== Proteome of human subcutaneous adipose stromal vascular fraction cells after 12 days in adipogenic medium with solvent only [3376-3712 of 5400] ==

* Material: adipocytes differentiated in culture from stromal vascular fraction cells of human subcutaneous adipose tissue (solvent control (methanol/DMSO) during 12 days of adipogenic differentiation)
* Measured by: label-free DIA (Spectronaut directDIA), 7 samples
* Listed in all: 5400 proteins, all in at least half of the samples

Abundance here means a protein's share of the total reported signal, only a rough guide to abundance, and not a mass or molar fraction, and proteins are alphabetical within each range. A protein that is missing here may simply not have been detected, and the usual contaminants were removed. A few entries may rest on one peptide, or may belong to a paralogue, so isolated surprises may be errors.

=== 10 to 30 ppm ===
Aladin (AAAS); L-aminoadipate-semialdehyde dehydrogenase-phosphopantetheinyl transferase (AASDHPPT); ATP-binding cassette sub-family A member 6 (ABCA6); ATP-binding cassette sub-family C member 3 (ABCC3); ATP-binding cassette sub-family D member 1 (ABCD1); Costars family protein ABRACL (ABRACL); Acyl-CoA dehydrogenase family member 10 (ACAD10); Short-chain specific acyl-CoA dehydrogenase, mitochondrial (ACADS); Acyl-coenzyme A thioesterase 1 (ACOT1); Adhesion G protein-coupled receptor E5 (ADGRE5); ADP-dependent glucokinase (ADPGK); 1-acyl-sn-glycerol-3-phosphate acyltransferase delta (AGPAT4); Aldehyde dehydrogenase family 3 member B1 (ALDH3B1); Dolichyl pyrophosphate Man9GlcNAc2 alpha-1,3-glucosyltransferase (ALG6); Angiomotin-like protein 1 (AMOTL1); Acidic leucine-rich nuclear phosphoprotein 32 family member E (ANP32E); Anthrax toxin receptor 1 (ANTXR1); Aldehyde oxidase (AOX1); AP-1 complex subunit sigma-1A (AP1S1); Serine/threonine-protein kinase A-Raf (ARAF); Rho GTPase-activating protein 5 (ARHGAP5); Rho guanine nucleotide exchange factor 12 (ARHGEF12); Rho guanine nucleotide exchange factor 40 (ARHGEF40); E3 ubiquitin-protein ligase ARIH1 (ARIH1).
E3 ubiquitin-protein ligase ARIH2 (ARIH2); ADP-ribosylation factor-like protein 6-interacting protein 6 (ARL6IP6); Armadillo repeat-containing protein 10 (ARMC10); Beta-arrestin-1 (ARRB1); Activating signal cointegrator 1 complex subunit 2 (ASCC2); Autophagy-related protein 16-1 (ATG16L1); Copper transport protein ATOX1 (ATOX1); Ataxin-3 (ATXN3); Tyrosine-protein kinase receptor UFO (AXL); Beta-1,3-glucosyltransferase (B3GLCT); Beta-1,4-galactosyltransferase 7 (B4GALT7); Bcl2-associated agonist of cell death (BAD); BAG family molecular chaperone regulator 5 (BAG5); BAR/IMD domain-containing adapter protein 2 (BAIAP2); B-cell lymphoma/leukemia 10 (BCL10); Biogenesis of lysosome-related organelles complex 1 subunit 1 (BLOC1S1); Biogenesis of lysosome-related organelles complex 1 subunit 3 (BLOC1S3); Bromodomain-containing protein 9 (BRD9); Biotinidase (BTD); UPF0598 protein C8orf82 (C8orf82); Calmodulin-regulated spectrin-associated protein 2 (CAMSAP2); Complement decay-accelerating factor (CD55); Translation initiation factor eIF2 assembly protein (CDC123); Parafibromin (CDC73).
Cyclin-dependent kinase 19 (CDK19); Cell surface hyaluronidase CEMIP2 (CEMIP2); Cocaine esterase (CES2); Chitinase domain-containing protein 1 (CHID1); Protein cholesin (CHLSN); Mitochondrial disaggregase (CLPB); CKLF-like MARVEL transmembrane domain-containing protein 6 (CMTM6); CKLF-like MARVEL transmembrane domain-containing protein 7 (CMTM7); Protein canopy homolog 4 (CNPY4); Contactin-associated protein 1 (CNTNAP1); Conserved oligomeric Golgi complex subunit 1 (COG1); Conserved oligomeric Golgi complex subunit 2 (COG2); Conserved oligomeric Golgi complex subunit 5 (COG5); COMM domain-containing protein 8 (COMMD8); Cytochrome c oxidase subunit 7A2-like, mitochondrial (COX7A2L); Carnitine O-acetyltransferase (CRAT); Cyclic AMP-responsive element-binding protein 1 (CREB1); CREB-regulated transcription coactivator 3 (CRTC3); Lambda-crystallin homolog (CRYL1); Cystatin-C (CST3); Beta-catenin-like protein 1 (CTNNBL1); Pro-cathepsin H (CTSH); Cullin-4A (CUL4A); Protein CASP (CUX1).
Cytoplasmic FMR1-interacting protein 2 (CYFIP2); Cytochrome P450 20A1 (CYP20A1); Peroxisomal 2,4-dienoyl-CoA reductase [(3E)-enoyl-CoA-producing] (DECR2); D-glutamate cyclase, mitochondrial (DGLUCY); Deoxyhypusine synthase (DHPS); Disco-interacting protein 2 homolog B (DIP2B); DnaJ homolog subfamily C member 5 (DNAJC5); Dedicator of cytokinesis protein 1 (DOCK1); Protein DPCD (DPCD); Dolichol-phosphate mannosyltransferase subunit 3 (DPM3); Dystonin (DST); Dynein light chain Tctex-type 1 (DYNLT1); Probable rRNA-processing protein EBP2 (EBNA1BP2); Endonuclease/exonuclease/phosphatase family domain-containing protein 1 (EEPD1); eIF-2-alpha kinase GCN2 (EIF2AK4); Eukaryotic translation initiation factor 4E-binding protein 1 (EIF4EBP1); Very long chain fatty acid elongase 5 (ELOVL5); Ribosomal RNA small subunit methyltransferase NEP1 (EMG1); Beta-enolase (ENO3); Epsin-2 (EPN2); Epsin-3 (EPN3); Erbin (ERBIN); Endoplasmic reticulum lectin 1 (ERLEC1); Endothelial cell-selective adhesion molecule (ESAM).
Exocyst complex component 1 (EXOC1); Exosome complex component CSL4 (EXOSC1); Junctional adhesion molecule A (F11R); FAS-associated death domain protein (FADD); Tumor necrosis factor receptor superfamily member 6 (FAS); Protocadherin Fat 1 (FAT1); Protocadherin Fat 4 (FAT4); F-box/LRR-repeat protein 18 (FBXL18); F-box/LRR-repeat protein 8 (FBXL8); F-box only protein 30 (FBXO30); F-box only protein 7 (FBXO7); F-BAR domain only protein 2 (FCHO2); Fibroblast growth factor 2 (FGF2); FHF complex subunit HOOK interacting protein 2A (FHIP2A); FAD synthase (FLAD1); Vascular endothelial growth factor receptor 1 (FLT1); Protein FMC1 homolog (FMC1); Fibromodulin (FMOD); Plasma alpha-L-fucosidase (FUCA2); FYVE and coiled-coil domain-containing protein 1 (FYCO1); Transcriptional repressor p66-beta (GATAD2B); Glutamine amidotransferase-like class 1 domain-containing protein 1 (GATD1); Ganglioside-induced differentiation-associated protein 2 (GDAP2); Glycerophosphodiester phosphodiesterase 1 (GDE1).
GTP-binding protein GEM (GEM); Gem-associated protein 7 (GEMIN7); Alpha-galactosidase A (GLA); Glycosyltransferase 8 domain-containing protein 1 (GLT8D1); Golgi phosphoprotein 3 (GOLPH3); Glycerol-3-phosphate dehydrogenase [NAD(+)], cytoplasmic (GPD1); GRIP1-associated protein 1 (GRIPAP1); General transcription factor IIF subunit 2 (GTF2F2); Glycophorin-C (GYPC); Histone deacetylase 7 (HDAC7); Guanosine-3',5'-bis(diphosphate) 3'-pyrophosphohydrolase MESH1 (HDDC3); Haloacid dehalogenase-like hydrolase domain-containing 5 (HDHD5); Hepatocyte growth factor activator serine protease (HGFAC); Protein Hikeshi (HIKESHI); HLA class II histocompatibility antigen, DR alpha chain (HLA-DRA); Hydroxymethylglutaryl-CoA synthase, cytoplasmic (HMGCS1); Heat shock 70 kDa protein 1-like (HSPA1L); Serine protease HTRA2, mitochondrial (HTRA2); Protein Red (IK); Interleukin-1 receptor-associated kinase 4 (IRAK4); E3 ubiquitin-protein ligase Itchy homolog (ITCH); Inositol 1,4,5-trisphosphate-gated calcium channel ITPR2 (ITPR2); Junctional adhesion molecule C (JAM3); Junctional cadherin 5-associated protein (JCAD).
Transcription factor JunB (JUNB); Junction plakoglobin (JUP); Voltage-gated inwardly rectifying potassium channel KCNH6 (KCNH6); Lysine-specific histone demethylase 1A (KDM1A); Alpha-ketoglutarate dehydrogenase component 4 (KGD4); Ligand-dependent nuclear receptor corepressor-like protein (LCORL); Lipid droplet-associated hydrolase (LDAH); RNA polymerase-associated protein LEO1 (LEO1); Leptin receptor gene-related protein (LEPROT); LHFPL tetraspan subfamily member 6 protein (LHFPL6); VIP36-like protein (LMAN2L); Lysophosphatidylcholine acyltransferase 1 (LPCAT1); Transforming growth factor beta activator LRRC32 (LRRC32); Putative RNA-binding protein Luc7-like 1 (LUC7L); Leucine zipper transcription factor-like protein 1 (LZTFL1); Mitotic spindle assembly checkpoint protein MAD2A (MAD2L1); MAP7 domain-containing protein 3 (MAP7D3); E3 ubiquitin-protein ligase MARCHF5 (MARCHF5); Serine/threonine-protein kinase MARK2 (MARK2); MAP/microtubule affinity-regulating kinase 3 (MARK3); Induced myeloid leukemia cell differentiation protein Mcl-1 (MCL1); DNA replication licensing factor MCM2 (MCM2); eEF1A lysine and N-terminal methyltransferase (METTL13); Monoglyceride lipase (MGLL).
Corrinoid adenosyltransferase MMAB (MMAB); MOB kinase activator 1A (MOB1A); Large ribosomal subunit protein uL22m (MRPL22); Large ribosomal subunit protein bL28m (MRPL28); Large ribosomal subunit protein uL3m (MRPL3); Large ribosomal subunit protein mL38 (MRPL38); Large ribosomal subunit protein mL44 (MRPL44); Small ribosomal subunit protein uS15m (MRPS15); Small ribosomal subunit protein mS40 (MRPS18B); Small ribosomal subunit protein mS26 (MRPS26); Small ribosomal subunit protein mS33 (MRPS33); Cytochrome b (MT-CYB); NADH-ubiquinone oxidoreductase chain 3 (MT-ND3); Mitochondrial amidoxime reducing component 2 (MTARC2); Interferon-induced GTP-binding protein Mx1 (MX1); Mitotic-spindle organizing protein 2B (MZT2B); Nicotinate phosphoribosyltransferase (NAPRT); NBAS subunit of NRZ tethering complex (NBAS); Nuclear receptor coactivator 5 (NCOA5); NADH dehydrogenase [ubiquinone] 1 beta subcomplex subunit 11, mitochondrial (NDUFB11); Neuronal growth regulator 1 (NEGR1); Nuclear factor NF-kappa-B p105 subunit (NFKB1); Tumor necrosis factor receptor superfamily member 16 (NGFR); Nischarin (NISCH).
Nucleolar complex protein 2 homolog (NOC2L); Neuronal cell adhesion molecule (NRCAM); NEDD8 ultimate buster 1 (NUB1); Cytosolic Fe-S cluster assembly factor NUBP1 (NUBP1); 2'-5'-oligoadenylate synthase 3 (OAS3); Protein odr-4 homolog (ODR4); 5-oxoprolinase (OPLAH); Oxysterol-binding protein-related protein 5 (OSBPL5); Esterase OVCA2 (OVCA2); Serine/threonine-protein kinase PAK 1 (PAK1); 4'-phosphopantetheine phosphatase (PANK4); Pyruvate carboxylase, mitochondrial (PC); cGMP-inhibited 3',5'-cyclic phosphodiesterase 3A (PDE3A); Platelet-derived growth factor receptor alpha (PDGFRA); Platelet endothelial aggregation receptor 1 (PEAR1); Phagosome assembly factor 1 (PHAF1); Phosphatidylinositol 4-kinase type 2-alpha (PI4K2A); GPI-anchor transamidase component PIGS (PIGS); Peptidyl-prolyl cis-trans isomerase NIMA-interacting 4 (PIN4); Phosphatidylinositol 4-phosphate 5-kinase type-1 alpha (PIP5K1A); Phosphatidylinositol 4-phosphate 5-kinase type-1 gamma (PIP5K1C); Phospholipase A2, membrane associated (PLA2G2A); 1-phosphatidylinositol 4,5-bisphosphate phosphodiesterase delta-3 (PLCD3); Plexin-A3 (PLXNA3).
Pinin (PNN); Polymerase delta-interacting protein 2 (POLDIP2); DNA-directed RNA polymerases I, II, and III subunit RPABC3 (POLR2H); Ribonuclease P protein subunit p20 (POP7); POTE ankyrin domain family member I (POTEI); Protein phosphatase 1 regulatory subunit 12B (PPP1R12B); Serine/threonine-protein kinase D2 (PRKD2); Peroxiredoxin-like 2A (PRXL2A); Small ribosomal subunit protein mS39 (PTCD3); Receptor-type tyrosine-protein phosphatase mu (PTPRM); Pseudouridine-5'-phosphatase (PUDP); Pseudouridylate synthase 1 homolog (PUS1); Pseudouridylate synthase 7 homolog (PUS7); Periodic tryptophan protein 1 homolog (PWP1); PX domain-containing protein 1 (PXDC1); Transcriptional regulator QRICH1 (QRICH1); Rab GTPase-activating protein 1 (RABGAP1); Rab5 GDP/GTP exchange factor (RABGEF1); Ras GTPase-activating protein 2 (RASA2); RNA-binding protein 25 (RBM25); Retinol dehydrogenase 13 (RDH13); Inactive rhomboid protein 1 (RHBDF1); Rho-related GTP-binding protein RhoB (RHOB); Antiviral innate immune response receptor RIG-I (RIGI).
Receptor-interacting serine/threonine-protein kinase 1 (RIPK1); Rho family-interacting cell polarization regulator 1 (RIPOR1); Regulator of MON1-CCZ1 complex (RMC1); E3 ubiquitin-protein ligase RNF114 (RNF114); E3 ubiquitin-protein ligase RNF126 (RNF126); RING-box protein 2 (RNF7); mRNA cap guanine-N(7) methyltransferase (RNMT); Ribonuclease P protein subunit p25-like protein (RPP25L); Regulatory-associated protein of mTOR (RPTOR); SR-related and CTD-associated factor 4 (SCAF4); Secretory carrier-associated membrane protein 3 (SCAMP3); Scavenger receptor class F member 2 (SCARF2); Sec1 family domain-containing protein 2 (SCFD2); Stromal cell-derived factor 2 (SDF2); SEC14-like protein 2 (SEC14L2); Ethanolaminephosphotransferase 1 (SELENOI); Vesicle transport protein SFT2B (SFT2D2); Paired amphipathic helix protein Sin3a (SIN3A); NAD-dependent protein deacetylase sirtuin-3, mitochondrial (SIRT3); Solute carrier family 12 member 9 (SLC12A9); Mitochondrial glutamate carrier 1 (SLC25A22); Proton-coupled zinc antiporter SLC30A1 (SLC30A1); SLC35A4 upstream open reading frame protein (SLC35A4); Solute carrier family 35 member F6 (SLC35F6).
Sodium-coupled neutral amino acid transporter 7 (SLC38A7); Metal cation symporter ZIP14 (SLC39A14); SLIT and NTRK-like protein 4 (SLITRK4); Mothers against decapentaplegic homolog 1 (SMAD1); Mothers against decapentaplegic homolog 3 (SMAD3); SWI/SNF complex subunit SMARCC2 (SMARCC2); WD40 repeat-containing protein SMU1 (SMU1); SPATS2-like protein (SPATS2L); Signal peptide peptidase-like 2A (SPPL2A); Protein sprouty homolog 4 (SPRY4); Steroid receptor RNA activator 1 (SRA1); Cohesin subunit SA-1 (STAG1); Signal transducing adapter molecule 2 (STAM2); Serine/threonine-protein kinase 25 (STK25); Serine/threonine-protein kinase 26 (STK26); Serine/threonine-protein kinase 3 (STK3); Spermatid perinuclear RNA-binding protein (STRBP); Extracellular sulfatase Sulf-1 (SULF1); Small ubiquitin-related modifier 2 (SUMO2); Transcription elongation factor SPT5 (SUPT5H); ATP-dependent RNA helicase SUPV3L1, mitochondrial (SUPV3L1); Nesprin-1 (SYNE1); Transcription initiation factor TFIID subunit 4 (TAF4); TBC1 domain family member 24 (TBC1D24).
F-box-like/WD repeat-containing protein TBL1XR1 (TBL1XR1); FAST kinase domain-containing protein 4 (TBRG4); TRPM8 channel-associated factor 2 (TCAF2); Mitochondrial import inner membrane translocase subunit Tim13 (TIMM13); TIP41-like protein (TIPRL); Tight junction protein 2 (TJP2); Transducin-like enhancer protein 3 (TLE3); Transmembrane emp24 domain-containing protein 3 (TMED3); Transmembrane protein 126A (TMEM126A); Transmembrane and ubiquitin-like domain-containing protein 1 (TMUB1); Tensin-2 (TNS2); Torsin-1A (TOR1A); Tumor protein p63-regulated gene 1-like protein (TPRG1L); EKC/KEOPS complex subunit TPRKB (TPRKB); Protein-tyrosine sulfotransferase 2 (TPST2); Trafficking protein particle complex subunit 4 (TRAPPC4); Trafficking protein particle complex subunit 8 (TRAPPC8); E3 ubiquitin-protein ligase TRIM22 (TRIM22); E3 ubiquitin-protein ligase TRIM32 (TRIM32); E3 ubiquitin-protein ligase TRIM65 (TRIM65); E3 ubiquitin-protein ligase TRIP12 (TRIP12); Hamartin (TSC1); Translin-associated protein X (TSNAX); Tetraspanin-3 (TSPAN3).
Tetraspanin-9 (TSPAN9); Tetratricopeptide repeat protein 38 (TTC38); Tetratricopeptide repeat protein 39B (TTC39B); Ubiquitin-like protein 4A (UBL4A); E3 ubiquitin-protein ligase UBR1 (UBR1); Ubiquitin carboxyl-terminal hydrolase 7 (USP7); Small subunit processome component 20 homolog (UTP20); Spermatogenesis-defective protein 39 homolog (VIPAS39); Intermembrane lipid transfer protein VPS13A (VPS13A); Vacuolar protein sorting-associated protein 53 homolog (VPS53); von Willebrand factor A domain-containing protein 8 (VWA8); WD repeat-containing protein 5 (WDR5); tRNA (34-2'-O)-methyltransferase regulator WDR6 (WDR6); WD repeat-containing protein 91 (WDR91); Exportin-4 (XPO4); DNA repair protein XRCC1 (XRCC1); 5'-3' exoribonuclease 1 (XRN1); Tyrosine--tRNA ligase, mitochondrial (YARS2); Protein YIPF6 (YIPF6); YLP motif-containing protein 1 (YLPM1); Zinc finger CCCH domain-containing protein 15 (ZC3H15); Palmitoyltransferase ZDHHC5 (ZDHHC5); mRNA decay activator protein ZFP36L2 (ZFP36L2); Zinc finger RNA-binding protein (ZFR).
Zinc finger FYVE domain-containing protein 16 (ZFYVE16).